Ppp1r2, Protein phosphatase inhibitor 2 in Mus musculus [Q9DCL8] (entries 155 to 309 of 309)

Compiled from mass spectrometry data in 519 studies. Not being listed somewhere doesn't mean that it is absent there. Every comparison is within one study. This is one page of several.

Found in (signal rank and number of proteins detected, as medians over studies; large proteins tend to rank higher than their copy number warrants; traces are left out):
- tendon [rank 2200 of 3600 (1 study)]
- thalamus [rank 3400 of 8800 (1 study)]
- embryonic cerebral cortex [rank 2800 of 6200 (2 studies, 2100 to 3600)]
- macrophages [rank 2700 of 5500 (2 studies, 1800 to 3600)]
- primary myoblasts [rank 2800 of 6000 (1 study)]
- reprogrammed hepatocytes [rank 2300 of 3800 (1 study)]
- bone marrow pro/pre-B cells [rank 2400 of 4200 (1 study)]
- granulosa cells [rank 2100 of 3200 (1 study)]
- circle of Willis [rank 2300 of 4000 (1 study)]
- kidney medullary cells [rank 2400 of 4200 (1 study)]
- pancreas [rank 3200 of 7400 (2 studies, 2900 to 3500)]
- spinal cord stem cell cultures [rank 2600 of 4900 (1 study)]
- intestinal organoids [rank 2500 of 4600 (3 studies, 1800 to 3800)]
- head [rank 2900 of 5800 (1 study)]
- forearm bone [rank 3000 of 6400 (1 study)]
- pelvis [rank 3000 of 6100 (1 study)]
- morula [rank 2200 of 3300 (1 study)]
- hepatocytes [rank 2800 of 5300 (2 studies, 930 to 4600)]
- Ba/F3 cells [rank 2900 of 5700 (1 study)]
- CD8+ T cells [rank 3100 of 6800 (10 studies, middle half 2200 to 4200)]
- CD4+ T cells [rank 3200 of 7100 (7 studies, 970 to 4400)]
- Hoxb8 progenitor cells [rank 2700 of 4800 (1 study)]
- Neuro-2a cells [rank 3300 of 7200 (2 studies, 2500 to 4200)]
- large intestine [rank 3400 of 7300 (1 study)]
- distal colon [rank 3100 of 6000 (1 study)]
- gonadal adipose tissue [rank 3200 of 6400 (1 study)]
- activated B cells [rank 3600 of 7800 (2 studies, 2900 to 4200)]
- AML cells [rank 3000 of 5600 (1 study)]
- proximal colon [rank 3200 of 5900 (1 study)]
- kidney [rank 3300 of 6300 (14 studies, middle half 2900 to 3800)]
- KP-1 cells [rank 2500 of 3600 (1 study)]
- cytotoxic T cells [rank 3400 of 6600 (5 studies, 2000 to 3600)]
- lineage-negative bone marrow cells [rank 2700 of 4000 (1 study)]
- gonadal white adipocytes [rank 3700 of 7600 (1 study)]
- blood progenitor cells [rank 3900 of 8300 (1 study)]
- spleen B cells [rank 3300 of 5900 (2 studies, 3000 to 3500)]
- fibroblasts [rank 3400 of 6400 (2 studies, 2400 to 4400)]
- glomeruli [rank 4300 of 9700 (1 study)]
- liver [rank 3300 of 5900 (31 studies, middle half 2600 to 4100)]
- ileum [rank 3400 of 6100 (1 study)]
- ML-1 cells [rank 3700 of 7000 (1 study)]
- neocortex [rank 3200 of 5100 (1 study)]
- cultured hippocampal neurons [rank 3000 of 4400 (1 study)]
- spinal cord macrophages [rank 4100 of 8400 (1 study)]
- kidney tubules [rank 3600 of 6100 (2 studies, 3300 to 3800)]
- leukemia stem cells [rank 3600 of 6100 (2 studies, 1500 to 5600)]
- MH22a cells [rank 3700 of 6300 (1 study)]
- stomach [rank 4100 of 7700 (3 studies, 3300 to 4300)]
- thoracic aorta [rank 4200 of 7900 (1 study)]
- hepatoma cells [rank 4400 of 8600 (1 study)]
- hippocampal neurons [rank 4100 of 7300 (2 studies, 3800 to 4300)]
- lymph node T cells [rank 4000 of 7000 (1 study)]
- B16-F10 cells [rank 4200 of 7400 (1 study)]
- γδT17 cells [rank 3800 of 6100 (1 study)]
- MEF cells [rank 3500 of 5100 (1 study)]
- B16 cells [rank 3700 of 5600 (1 study)]
- splenic red pulp macrophages [rank 4200 of 6400 (1 study)]
- bone marrow inflammatory monocytes [rank 4400 of 6700 (1 study)]
- Th17 cells [rank 4200 of 6000 (1 study)]
- mammary xenograft tumor (Homo sapiens with Mus musculus) [rank 4900 of 8100 (1 study)]
- Th2 cells [rank 4600 of 7100 (1 study)]

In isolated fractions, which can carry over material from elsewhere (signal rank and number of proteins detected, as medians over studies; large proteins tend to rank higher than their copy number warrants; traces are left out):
- dental epithelium, nucleus [rank 150 of 2000 (1 study)]
- iKras PDAC cells, OOPS organic phase [rank 550 of 2600 (1 study)]
- cortical neuron neurites, neurites [rank 740 of 4500 (1 study)]
- stem cells, chromatin [rank 820 of 4300 (1 study)]
- brain microvessels, microvascular fragments [rank 1400 of 9100 (1 study)]
- embryonic stem cells, chromatin [rank 1500 of 7900 (1 study)]
- C2C12 cells, cytoplasm [rank 1500 of 6900 (1 study)]
- cortical neuron soma, soma [rank 1500 of 5800 (1 study)]
- bone marrow neutrophils, neutrophil extracellular traps [rank 1400 of 4600 (1 study)]
- cerebral cortex, cytosol [rank 1900 of 8200 (1 study)]
- embryonic stem cells, nucleus [rank 1900 of 6700 (1 study)]
- lung, nuclear extract [rank 2100 of 7400 (1 study)]

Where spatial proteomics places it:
- cytosol [E14TG2a cells]

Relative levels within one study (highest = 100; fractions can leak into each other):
- microglia 100, BV-2 cells 53, cultured microglia 28
- brain 100, kidney 42, liver 37
- skeletal muscle 100, heart 99, brain 90, small intestine 86, down to bone marrow 20
- dorsal root ganglion 100, sciatic nerve 41, dorsal spinal cord 29, paw skin 28
- fractions of neural stem cells: cytosol 100, whole 55, nucleus 11

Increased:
- single pre-implantation mouse embryos; FOXO inhibitor vs none, both with L-carnitine under mTOR inhibitor for 5 days: 1.8x (n=5)
- CD8+ T cells from wild-type mice; CD3/CD28 stimulation for 48 h vs not stimulated, Foxk1 knockout: 1.7x (n=4)
- neutrophils differentiated from mouse Hoxb8 cells for 4 days vs mouse Hoxb8 cell-derived progenitors, before differentiation; day 4 neutrophils vs day 0 progenitors, control cells: 2.4x (n=3)
- inguinal white adipose tissue of adult male C57BL/6J mice; high-fat diet-induced obesity vs chow-fed control: 2x (n=5)
- cultured mouse keratinocytes co-cultured with dermal fibroblasts; Foxn1 overexpression vs GFP control, both in normoxia: 3.5x
- cultured mouse keratinocytes co-cultured with dermal fibroblasts; Foxn1 overexpression vs GFP control, both in hypoxia: 4.5x
- liver of mice; advanced NASH (fibrotic) vs normal: 1.5x (n=8)
- cytoplasmic fraction of livers from 3-month-old C57BL/6 mice; hepatocyte-specific Atg7 knockout vs control: 2.1x
- mouse macrophages in culture; Neisseria OMVs (50 µg/mL, 24 h) vs PBS: 1.5x (n=3)
- cultured primary mouse mast cells; IgE and IL-33 vs untreated: 1.6x (n=4)
- mouse MBEC4 brain microvascular endothelial cells; low arginine vs normal arginine medium, both with DMSO: 1.6x (n=3)
- mouse MBEC4 brain microvascular endothelial cells; low arginine vs normal arginine medium, both with GCN2iB: 2.2x (n=3)
- mouse MH22a hepatoma cells; tirapazamine-resistant subline (kept in 5 µM tirapazamine) vs parental line: 1.3x (n=3)
- oocyte-like cells (mini-oocytes) induced in culture from mouse embryonic stem cells vs fully grown oocytes collected from ovaries of mice; 4F mini-oocytes (day 21) vs in vivo fully grown oocytes: 2.1x (n=3)
- oocyte-like cells (mini-oocytes) induced in culture from mouse embryonic stem cells vs fully grown oocytes collected from ovaries of mice; 8F mini-oocytes (day 21) vs in vivo fully grown oocytes: 2x (n=3)
- mouse NIH-3T3 fibroblasts; valinomycin vs vehicle: 3.7x (n=3)
- sorted male germ cells from mouse testis; early diplotene vs late pachytene spermatocytes: 1.7x (n=3)

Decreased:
- 3T3-L1 adipocytes differentiated in culture; Lactobacillus reuteri lysate vs untreated, day 8 of differentiation: 1.5x (n=4)
- splenic follicular B cells from mice, sorted and activated in culture with anti-IgM and IL-4 for 24 h; Myc knockout vs control: 1.6x (n=3)
- whole aorta of Srf-floxed mice treated with tamoxifen; smooth muscle Srf knockout vs Cre-negative control: 1.7x (n=6)
- primary B cells from mouse lymph nodes, activated in culture; LPS + IL-4 stimulation vs naive: 1.6x (n=3)
- sorted CD45-intermediate B220-intermediate IgM-negative pro- and pre-B cell precursors from bone marrow of mice; leukemia with heterozygous mutant IL7R vs control pro/pre-B cells: 1.5x (n=3)
- mouse embryonic fibroblasts and early iPSC colonies during reprogramming with Yamanaka factors; day 3 vs day 0 of reprogramming, wild-type: 2.2x (n=3)
- mouse E14Tg2a embryonic stem cells; 2iL to serum/LIF for 3 days vs 2iL: 1.5x (n=3)
- mouse embryonic stem cell-derived gastruloids; 120 h vs 0 h: 1.7x (n=3)
- mini-gut organoids grown from mouse Lgr5+ intestinal stem cells in Matrigel; differentiated enterocyte-like state (Wnt inhibition with IWP-2) vs crypt-like state (Wnt stimulation with CHIR99021): 2x (n=3)
- mini-gut organoids grown in Matrigel from mouse Lgr5+ intestinal stem cells; differentiated (Wnt inhibition, IWP-2) vs crypt-like (Wnt stimulation, CHIR99021): 2x (n=3)
- kidney of male mice; ischemia-reperfusion injury vs sham, both on methionine-deprived diet: 1.9x (n=3)
- neocortex lysate of CD-1 mice; E15.5 vs E14: 2x (n=3)
- primary hepatocytes isolated from liver of adult male C57BL/6NTac mice and 2D-cultured vs liver of adult male C57BL/6NTac mice; 24 h 2D culture of primary hepatocytes vs whole liver: 4.1x (n=8)
- striatum of mice; R6/2 vs non-carrier, both with astrocyte-targeted ZFP: 1.6x (n=3)
- testis of 11-month-old male mice; human aromatase overexpression (AROM+) vs wild type: 2x (n=3)
- testes of adult mice; Mov10l1 conditional knockout vs littermate control: 2.6x (n=5)
- testis of six-week-old male C57 mice; NHWD870 (4 mg/kg, 3 weeks) vs untreated: 1.4x (n=3)

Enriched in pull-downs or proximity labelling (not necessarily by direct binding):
- streptavidin pull-downs of biotinylated proteins from cortex of adult mice with astrocyte-specific AAV expression; astrocyte TurboID pull-down vs tdTomato control pull-down, both PBS-injected: 12x (n=3)
- anti-HA pull-downs from mouse B3 pre-B cells; HA-IKZF1 wild-type pull-down vs control cells pull-down: quantified only in IKZF1 wild type (n=3)
- streptavidin pull-downs from brainstem of adult mice; TH-Cre;Rosa26-TurboID biotinylated-protein pull-down vs wild-type without TurboID: quantified only in TurboID mice (n=3)
- streptavidin pull-downs from cortex of adult mice; Aldh1l1-TurboID astrocyte pull-down vs no-TurboID control pull-down: quantified only in astrocyte TurboID (n=5)
- streptavidin pull-downs from cortex of adult mice; Camk2a-TurboID neuron pull-down vs no-TurboID control pull-down: quantified only in neuron TurboID (n=3)
- biotin-phenol proximity-labeled streptavidin pull-downs from AAV-infected primary mouse cortical neurons; APEX2-CDK3 proximity labeling vs control AAV: 17x (n=3)
- streptavidin pull-downs of biotinylated proteins from S-phase synchronized mouse NIH3T3 cells; MCM2-TurboID pull-down vs control: 21x (n=2)
- streptavidin pull-downs of biotinylated proteins from S-phase synchronized mouse NIH3T3 cells; POLE3-TurboID pull-down vs control: 12x (n=2)
- streptavidin pull-downs of biotinylated proteins from S-phase synchronized mouse NIH3T3 cells; POLE4-TurboID pull-down vs control: 5.7x (n=2)
- anti-PP1γ immunoprecipitation from testis of adult C57BL/6 mice; PP1γ antibody pull-down vs IgG control: quantified only in PP1γ IP (n=3)
- streptavidin pull-downs from ventral midbrain of adult mice with APEX2 expressed in dopaminergic neurons; APEX2 labeling vs APEX2-negative control: quantified only in VM APEX2 (n=4)

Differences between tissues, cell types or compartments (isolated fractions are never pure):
- Mus musculus; dorsal spinal cord vs dorsal root ganglia: 3.4x lower (n=6)
- fractions of E14 mouse embryonic stem cells; nuclear extract vs cytosolic fraction: 6.6x lower (n=2)
- Mus musculus; kidney vs brain: 2.4x lower (n=2)
- Mus musculus nuclear extract; kidney vs liver, ZT4: 1.6x higher (n=3)
- Mus musculus nuclear extract; kidney vs liver, ZT7: 6.2x higher (n=3)
- heart tissue of mice; left atrium vs left ventricle: 1.5x lower (n=3)
- Mus musculus; liver vs brain: 2.7x lower (n=2)
- Mus musculus nuclear extract; lung vs liver, ZT7: 20x higher (n=3)
- Mus musculus nuclear extract; lung vs liver, ZT10: 4x higher (n=3)
- Mus musculus; mesangial cells vs endothelial cells: 2.3x lower (n=5)
- mouse neural stem cells; nucleus vs whole cell input: 4.9x lower (n=4)
- mouse neural stem cells; nucleus vs cytosol: 9.4x lower (n=4)
- Mus musculus; pDC vs cDC1: 1.5x lower (n=4)

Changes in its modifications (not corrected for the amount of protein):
- S122 phosphorylation (Q9DCL8): mouse 3T3-L1 adipocytes differentiated in culture; dexamethasone vs untreated, both unstimulated: 1.7x higher (n=4)
- S122 phosphorylation (Q9DCL8): mouse Ba/F3 pro-B cells expressing JAK2; JAK2 V617F vs wild-type JAK2, both untreated: 1.8x lower (n=4)
- S122 phosphorylation (Q9DCL8): mouse Ba/F3 pro-B cells expressing JAK2; ruxolitinib and EPO vs EPO alone, wild-type JAK2: 2.1x lower (n=4)
- S122 phosphorylation (Q9DCL8): mouse Ba/F3 pro-B cells expressing JAK2 V617F; Ybx1 shRNA knockdown vs non-targeting shRNA: 1.5x higher (n=4)
- S122 phosphorylation (Q9DCL8): quiescent primary lung fibroblasts from mice, grown to confluence in culture; 450 mOsm/l medium vs 350 mOsm/l control, both at 37 °C: 1.5x higher (n=2)
- S123 phosphorylation (Q9DCL8): mouse 3T3-L1 adipocytes differentiated in culture; dexamethasone vs untreated, both unstimulated: 1.7x higher (n=4)
- S123 phosphorylation (Q9DCL8): mouse Ba/F3 pro-B cells expressing JAK2; JAK2 V617F vs wild-type JAK2, both untreated: quantified only in V617F untreated (n=4)
- S123 phosphorylation (Q9DCL8): mouse Ba/F3 pro-B cells expressing JAK2; EPO vs untreated, wild-type JAK2: quantified only in WT EPO (n=4)
- S123 phosphorylation (Q9DCL8): mouse Ba/F3 pro-B cells expressing JAK2 V617F; Ybx1 shRNA knockdown vs non-targeting shRNA: 2x higher (n=4)
- S123 phosphorylation (Q9DCL8): hippocampus of adult male C57BL/6N mice; pilocarpine-induced status epilepticus vs mock treatment, both 4 h after, diazepam given to both: 1.3x lower (n=4)
- S123 phosphorylation (Q9DCL8): quiescent primary lung fibroblasts from mice, grown to confluence in culture; 450 mOsm/l medium vs 350 mOsm/l control, both at 37 °C: 1.5x higher (n=2)
- S131 phosphorylation (Q9DCL8): hippocampus of adult male C57BL/6N mice; pilocarpine-induced status epilepticus vs mock treatment, both 4 h after, diazepam given to both: 1.4x lower (n=4)
- S23 phosphorylation (Q9DCL8): mouse Ba/F3 pro-B cells expressing JAK2; ruxolitinib and EPO vs EPO alone, wild-type JAK2: 1.6x higher (n=4)
- S23 phosphorylation (Q9DCL8): mouse Ba/F3 pro-B cells expressing JAK2 V617F; MEK inhibitor vs DMSO: quantified only in DMSO (n=4)
- S88 phosphorylation (Q9DCL8): quiescent primary lung fibroblasts from mice, grown to confluence in culture; 450 mOsm/l medium vs 350 mOsm/l control, both at 37 °C: 1.3x higher (n=2)
- S88 phosphorylation (Q9DCL8): mouse NMuMG mammary epithelial cells stably expressing the indicated construct; Fgfr2 lacking exon 18 fused to Bicc1 vs full-length Fgfr2 fused to Bicc1: 1.5x lower (n=3)
- T117 phosphorylation (Q9DCL8): hippocampus of adult male C57BL/6N mice; pilocarpine-induced status epilepticus vs mock treatment, both 4 h after, diazepam given to both: 1.3x lower (n=4)
- Y76 phosphotyrosine (Q9DCL8): mouse NMuMG mammary epithelial cells stably expressing the indicated construct; Fgfr2 lacking exon 18 vs full-length Fgfr2: 2.2x higher (n=3)